## Protein changes during neural induction of human iPSCs into 3D neural stem cell spheroids (1 to 260 of 1041)

Human induced pluripotent stem cells were differentiated into neural stem cells over 21 days by dual SMAD inhibition as 3D spheroids. LDN-193189 blocks BMP signalling and SB431542 blocks TGF-β/activin signalling, together steering cells toward neuroectoderm. Vehicle-treated day-21 spheroids are compared with the undifferentiated cells at day 0.

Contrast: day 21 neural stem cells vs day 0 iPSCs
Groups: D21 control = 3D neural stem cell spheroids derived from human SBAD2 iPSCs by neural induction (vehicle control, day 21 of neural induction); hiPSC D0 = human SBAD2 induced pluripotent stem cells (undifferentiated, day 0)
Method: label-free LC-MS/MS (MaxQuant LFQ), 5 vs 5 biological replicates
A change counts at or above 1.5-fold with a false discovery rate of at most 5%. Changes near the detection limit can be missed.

Of 2544 proteins compared, 457 were higher and 584 lower in “D21 control” than in “hiPSC D0”.

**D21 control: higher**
Gene	Protein	Fold
CLU	Clusterin	41-fold
FABP7	Fatty acid-binding protein, brain	38-fold
SYNE2	Nesprin-2	33-fold
MDK	Midkine	22-fold
MAP2	Microtubule-associated protein 2	21-fold
MACROH2A2	Core histone macro-H2A.2	15-fold
DPYSL5	Dihydropyrimidinase-related protein 5	14-fold
DDAH2	Putative hydrolase DDAH2	12-fold
ACO1	Cytoplasmic aconitate hydratase	10-fold
TMSB15B/TMSB15A	Thymosin beta-15B	9.9-fold
CRABP1	Cellular retinoic acid-binding protein 1	9.9-fold
GNS	N-acetylglucosamine-6-sulfatase	8.4-fold
EPB41	Protein 4.1	8.1-fold
DCXR	L-xylulose reductase	7.9-fold
LLGL1	Lethal(2) giant larvae protein homolog 1	7.7-fold
GAA	Lysosomal alpha-glucosidase	6.4-fold
AKR7A2	Aflatoxin B1 aldehyde reductase member 2	6-fold
NOVA2	RNA-binding protein Nova-2	5.9-fold
ALDH6A1	Methylmalonate-semialdehyde/malonate-semialdehyde dehydrogenase [acylating], mitochondrial	5.8-fold
PTPRF	Receptor-type tyrosine-protein phosphatase F	5.5-fold
MYO6	Unconventional myosin-VI	5.4-fold
TTYH3	Protein tweety homolog 3	5.2-fold
TUBB3	Tubulin beta-3 chain	5.2-fold
VIM	Vimentin	4.7-fold
MAP1B	Microtubule-associated protein 1B	4.7-fold
TUBA1A/TUBA3D/TUBA3C/…	Tubulin alpha-1A chain	4.5-fold
HNRNPLL	Heterogeneous nuclear ribonucleoprotein L-like	4.5-fold
PHPT1	14 kDa phosphohistidine phosphatase	4.5-fold
CRMP1	Dihydropyrimidinase-related protein 1	4.3-fold
NES	Nestin	4.2-fold
IDH2	Isocitrate dehydrogenase [NADP], mitochondrial	4.2-fold
TP53BP1	TP53-binding protein 1	4-fold
SDCBP	Syntenin-1	4-fold
DICER1	Endoribonuclease Dicer	4-fold
CTBP1	C-terminal-binding protein 1	3.9-fold
KIF5C	Kinesin heavy chain isoform 5C	3.9-fold
HMGB2	High mobility group protein B2	3.9-fold
SMCHD1	Structural maintenance of chromosomes flexible hinge domain-containing protein 1	3.9-fold
CASK	Peripheral plasma membrane protein CASK	3.9-fold
CIRBP	Cold-inducible RNA-binding protein	3.8-fold
GSS	Glutathione synthetase	3.7-fold
CMPK1	UMP-CMP kinase	3.7-fold
CKB	Creatine kinase B-type	3.6-fold
GPHN	Gephyrin	3.6-fold
HSDL1	Inactive hydroxysteroid dehydrogenase-like protein 1	3.6-fold
GDI1	Rab GDP dissociation inhibitor alpha	3.5-fold
PFN2	Profilin-2	3.5-fold
CRABP2	Cellular retinoic acid-binding protein 2	3.5-fold
AK3	GTP:AMP phosphotransferase AK3, mitochondrial	3.4-fold
PLBD2	Putative phospholipase B-like 2	3.4-fold
PLPBP	Pyridoxal phosphate homeostasis protein	3.3-fold
MARCKS	Myristoylated alanine-rich C-kinase substrate	3.3-fold
HINT2	Adenosine 5'-monophosphoramidase HINT2	3.3-fold
PRDX2	Peroxiredoxin-2	3.2-fold
NSF	Vesicle-fusing ATPase	3.2-fold
NUCKS1	Nuclear ubiquitous casein and cyclin-dependent kinase substrate 1	3.1-fold
DCTN1	Dynactin subunit 1	3.1-fold
RCN1	Reticulocalbin-1	3-fold
PAFAH1B3	Platelet-activating factor acetylhydrolase IB subunit alpha1	3-fold
SH3BGRL	Adapter SH3BGRL	2.9-fold
ARL3	ADP-ribosylation factor-like protein 3	2.9-fold
CETN2	Centrin-2	2.9-fold
SUGP2	SURP and G-patch domain-containing protein 2	2.8-fold
H2BC21/H2BC3/H2BC17/…	Histone H2B type 2-E	2.8-fold
ANP32B	Acidic leucine-rich nuclear phosphoprotein 32 family member B	2.8-fold

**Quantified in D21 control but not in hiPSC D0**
Gene	Protein name	Replicates detected
INA	Alpha-internexin	5/5
MSI1	RNA-binding protein Musashi homolog 1	5/5
WNT8B	Protein Wnt-8b	5/5
TAGLN3	Transgelin-3	5/5
NEFM	Neurofilament medium polypeptide	5/5
NCAM1	Neural cell adhesion molecule 1	5/5
GSTM2	Glutathione S-transferase Mu 2	5/5
DCX	Neuronal migration protein doublecortin	5/5
MFAP2	Microfibrillar-associated protein 2	5/5
PRSS23	Serine protease 23	5/5
SFRP2	Secreted frizzled-related protein 2	5/5
PDCD4	Programmed cell death protein 4	5/5
TSPAN6	Tetraspanin-6	5/5
RAB8B	Ras-related protein Rab-8B	4/5
SFRP1	Secreted frizzled-related protein 1	5/5
LZTFL1	Leucine zipper transcription factor-like protein 1	5/5
CDH2	Cadherin-2	5/5
GSTM3	Glutathione S-transferase Mu 3	5/5
VCAN	Versican core protein	5/5
BTBD17	BTB/POZ domain-containing protein 17	5/5
ATAT1	Alpha-tubulin N-acetyltransferase 1	5/5
CD99	CD99 antigen	5/5
CNTFR	Ciliary neurotrophic factor receptor subunit alpha	5/5
SEPTIN3	Neuronal-specific septin-3	5/5
RUFY3	Protein RUFY3	5/5
FGFBP3	Fibroblast growth factor-binding protein 3	5/5
CAPN2	Calpain-2 catalytic subunit	5/5
SRR	Serine racemase	5/5
GPC1	Glypican-1	5/5
ATP2B1	Plasma membrane calcium-transporting ATPase 1	5/5
WLS	Protein wntless homolog	4/5
CAP2	Adenylyl cyclase-associated protein 2	5/5
WNT5B	Protein Wnt-5b	5/5
AHNAK2	Protein AHNAK2	5/5
CEMIP2	Cell surface hyaluronidase CEMIP2	5/5
EFNB1	Ephrin-B1	5/5
TRH	Pro-thyrotropin-releasing hormone	4/5
SCCPDH	Saccharopine dehydrogenase-like oxidoreductase	5/5
SMOC1	SPARC-related modular calcium-binding protein 1	5/5
DLGAP4	Disks large-associated protein 4	5/5
BAIAP2	BAR/IMD domain-containing adapter protein 2	5/5
CRIP2	Cysteine-rich protein 2	5/5
CD276	CD276 antigen	5/5
ARMCX3	Armadillo repeat-containing X-linked protein 3	5/5
CADM1	Cell adhesion molecule 1	5/5
GNG2	Guanine nucleotide-binding protein G(I)/G(S)/G(O) subunit gamma-2	5/5
CDC42BPB	Serine/threonine-protein kinase MRCK beta	5/5
AASDH	Beta-alanine-activating enzyme	5/5
GPM6A	Neuronal membrane glycoprotein M6-a	5/5
CDK2	Cyclin-dependent kinase 2	5/5
PRAF2	PRA1 family protein 2	5/5
ARHGAP35	Rho GTPase-activating protein 35	5/5
SLC44A2	Choline transporter-like protein 2	5/5
ACP2	Lysosomal acid phosphatase	5/5
DACH1	Dachshund homolog 1	5/5
ALDH5A1	Succinate-semialdehyde dehydrogenase, mitochondrial	5/5
NHLRC2	NHL repeat-containing protein 2	5/5
CELSR2	Cadherin EGF LAG seven-pass G-type receptor 2	5/5
LFNG	Beta-1,3-N-acetylglucosaminyltransferase lunatic fringe	5/5
TMEFF1	Tomoregulin-1	5/5
SNCG	Gamma-synuclein	4/5
NCALD	Neurocalcin-delta	5/5
SOX3	Transcription factor SOX-3	4/5
ZNF428	Zinc finger protein 428	5/5
TPPP3	Tubulin polymerization-promoting protein family member 3	4/5

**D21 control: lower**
Gene	Name	Fold
L1TD1	LINE-1 type transposase domain-containing protein 1	310-fold
MDN1	Midasin	60-fold
DNMT3B	DNA (cytosine-5)-methyltransferase 3B	57-fold
RRBP1	Ribosome-binding protein 1	41-fold
KRT19	Keratin, type I cytoskeletal 19	40-fold
DPPA4	Developmental pluripotency-associated protein 4	25-fold
LDHA	L-lactate dehydrogenase A chain	24-fold
PODXL	Podocalyxin	23-fold
TJP2	Tight junction protein 2	20-fold
APOE	Apolipoprotein E	18-fold
RSL1D1	Ribosomal L1 domain-containing protein 1	18-fold
DDX21	Nucleolar RNA helicase 2	17-fold
KRT18	Keratin, type I cytoskeletal 18	15-fold
NOP2	28S rRNA (cytosine(4447)-C(5))-methyltransferase	14-fold
PAWR	PRKC apoptosis WT1 regulator protein	11-fold
KRT8	Keratin, type II cytoskeletal 8	11-fold
MYBBP1A	Myb-binding protein 1A	8.8-fold
SLC3A2	Amino acid transporter heavy chain SLC3A2	8.6-fold
AASS	Alpha-aminoadipic semialdehyde synthase, mitochondrial	8.5-fold
ANXA2/ANXA2P2	Annexin A2	8.4-fold
CBR1	Carbonyl reductase [NADPH] 1	8.3-fold
BOP1	Ribosome biogenesis protein BOP1	8.2-fold
UGP2	UTP--glucose-1-phosphate uridylyltransferase	7.8-fold
RPL18	Large ribosomal subunit protein eL18	7.8-fold
F11R	Junctional adhesion molecule A	7.7-fold
NOL6	Nucleolar protein 6	7.5-fold
NLN	Neurolysin, mitochondrial	7.4-fold
AK4	Adenylate kinase 4, mitochondrial	7-fold
OAT	Ornithine aminotransferase, mitochondrial	6.9-fold
SLC1A5	Neutral amino acid transporter B(0)	6.9-fold
PLS3	Plastin-3	6.8-fold
SLC7A5	Large neutral amino acids transporter small subunit 1	6.7-fold
DNMT3A	DNA (cytosine-5)-methyltransferase 3A	6.7-fold
CALD1	Caldesmon	6.5-fold
C11orf98	Uncharacterized protein C11orf98	6.4-fold
MTHFD1L	Monofunctional C1-tetrahydrofolate synthase, mitochondrial	6.2-fold
MTHFD2	Bifunctional methylenetetrahydrofolate dehydrogenase/cyclohydrolase, mitochondrial	6-fold
RPL34	Large ribosomal subunit protein eL34	6-fold
HEATR1	HEAT repeat-containing protein 1	5.7-fold
GJA1	Gap junction alpha-1 protein	5.6-fold
GOLM1	Golgi membrane protein 1	5.5-fold
SEC23B	Protein transport protein Sec23B	5.4-fold
RPL7A	Large ribosomal subunit protein eL8	5.1-fold
SNAP23	Synaptosomal-associated protein 23	5.1-fold
RPL14	Large ribosomal subunit protein eL14	4.8-fold
TPM1	Tropomyosin alpha-1 chain	4.7-fold
RPL7	Large ribosomal subunit protein uL30	4.6-fold
METAP2	Methionine aminopeptidase 2	4.6-fold
PWP2	Periodic tryptophan protein 2 homolog	4.6-fold
DDX27	Probable ATP-dependent RNA helicase DDX27	4.6-fold
CHTOP	Chromatin target of PRMT1 protein	4.5-fold
CBS	Cystathionine beta-synthase	4.5-fold
VCL	Vinculin	4.4-fold
ZC3HAV1	Zinc finger CCCH-type antiviral protein 1	4.3-fold
RIF1	Telomere-associated protein RIF1	4.3-fold
RPS10/RPS10P5	Small ribosomal subunit protein eS10	4.3-fold
TFRC	Transferrin receptor protein 1	4.2-fold
RPL24	Large ribosomal subunit protein eL24	4.2-fold
ECPAS	Proteasome adapter and scaffold protein ECM29	4.1-fold
RRS1	Ribosome biogenesis regulatory protein homolog	4-fold
DUT	Deoxyuridine 5'-triphosphate nucleotidohydrolase, mitochondrial	4-fold
KPNA2	Importin subunit alpha-1	4-fold
RPL26	Large ribosomal subunit protein uL24	4-fold
NIFK	MKI67 FHA domain-interacting nucleolar phosphoprotein	3.9-fold
RPL8	Large ribosomal subunit protein uL2	3.9-fold

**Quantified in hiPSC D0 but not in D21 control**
Gene	Protein name	Replicates detected
TAGLN	Transgelin	5/5
PDLIM1	PDZ and LIM domain protein 1	5/5
CYP2S1	Cytochrome P450 2S1	5/5
CLDN6	Claudin-6	5/5
CYCS	Cytochrome c	5/5
VSNL1	Visinin-like protein 1	5/5
MT1X	Metallothionein-1X	5/5
SLC2A3/SLC2A14	Solute carrier family 2, facilitated glucose transporter member 3	5/5
CGN	Cingulin	5/5
POU5F1	POU domain, class 5, transcription factor 1	5/5
EPCAM	Epithelial cell adhesion molecule	5/5
RBPMS2	RNA-binding protein with multiple splicing 2	5/5
RBPMS	RNA-binding protein with multiple splicing	5/5
S100A11	Protein S100-A11	5/5
PLCB3	1-phosphatidylinositol 4,5-bisphosphate phosphodiesterase beta-3	5/5
UBAP2	Ubiquitin-associated protein 2	5/5
PTRH2	Peptidyl-tRNA hydrolase 2, mitochondrial	5/5
NOP16	Nucleolar protein 16	5/5
TACC3	Transforming acidic coiled-coil-containing protein 3	5/5
CD2AP	CD2-associated protein	5/5
LRRFIP1	Leucine-rich repeat flightless-interacting protein 1	5/5
ESRP1	Epithelial splicing regulatory protein 1	5/5
BRIX1	Ribosome biogenesis protein BRX1 homolog	5/5
ANXA3	Annexin A3	5/5
CAPG	Macrophage-capping protein	5/5
SPATS2L	SPATS2-like protein	5/5
UBE2S	Ubiquitin-conjugating enzyme E2 S	5/5
RAB34	Ras-related protein Rab-34	5/5
GPT2	Alanine aminotransferase 2	5/5
TBRG4	FAST kinase domain-containing protein 4	5/5
HSPA2	Heat shock-related 70 kDa protein 2	5/5
GNL2	Nucleolar GTP-binding protein 2	5/5
ANXA1	Annexin A1	5/5
FLNC	Filamin-C	5/5
BMS1	Ribosome biogenesis protein BMS1 homolog	5/5
SLC7A3	Cationic amino acid transporter 3	5/5
CDH1	Cadherin-1	5/5
DSP	Desmoplakin	5/5
S100A10	Protein S100-A10	5/5
SLC38A2	Sodium-coupled neutral amino acid symporter 2	5/5
LYAR	Cell growth-regulating nucleolar protein	5/5
CGNL1	Cingulin-like protein 1	5/5
GFM1	Elongation factor G, mitochondrial	5/5
TUBA4A	Tubulin alpha-4A chain	5/5
TK1	Thymidine kinase, cytosolic	5/5
SMPDL3B	Acid sphingomyelinase-like phosphodiesterase 3b	5/5
EHD4	EH domain-containing protein 4	5/5
LUZP1	Leucine zipper protein 1	5/5
TUBA1C	Tubulin alpha-1C chain	5/5
EPPK1	Epiplakin	5/5
REXO2	Oligoribonuclease, mitochondrial	5/5
BUB1B	Mitotic checkpoint serine/threonine-protein kinase BUB1 beta	5/5
SCO1	Protein SCO1 homolog, mitochondrial	5/5
RBM34	RNA-binding protein 34	4/5
DDX54	ATP-dependent RNA helicase DDX54	5/5
FBLIM1	Filamin-binding LIM protein 1	5/5
PUS1	Pseudouridylate synthase 1 homolog	5/5
DNAJB6	DnaJ homolog subfamily B member 6	5/5
SLC39A14	Metal cation symporter ZIP14	5/5
NIP7	60S ribosome subunit biogenesis protein NIP7 homolog	4/5
FZD7	Frizzled-7	4/5
POLR1G	DNA-directed RNA polymerase I subunit RPA34	5/5
ASS1	Argininosuccinate synthase	5/5
SIRT1	NAD-dependent protein deacetylase sirtuin-1	5/5
GALNT7	N-acetylgalactosaminyltransferase 7	5/5

Neural progenitor and early neuronal proteins rise or appear, including FABP7, MAP2, TUBB3, musashi-1, NCAM1, doublecortin and DACH1. Pluripotency proteins (OCT4, L1TD1, DNMT3B, DPPA4) and epithelial proteins of the stem cell colonies (EPCAM, claudin-6, keratins 8, 18 and 19) fall or go undetected. Ribosome biogenesis proteins also decrease. The neurofilament and doublecortin signal suggests that some cells in the spheroids had begun neuronal differentiation.